Gallus gallus Uncharacterized protein (ALDH2) [A0A8V1ABW8]

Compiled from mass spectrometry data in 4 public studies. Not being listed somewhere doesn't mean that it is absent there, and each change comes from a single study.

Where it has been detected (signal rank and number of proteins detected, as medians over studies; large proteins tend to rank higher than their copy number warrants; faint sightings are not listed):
* liver [no. 45 of 3300 (2 studies, 35 to 55)]
* brain [no. 600 of 6300 (1 study)]
* skeletal muscle [no. 290 of 1000 (1 study)]
* embryonic fibroblasts [no. 940 of 2300 (1 study)]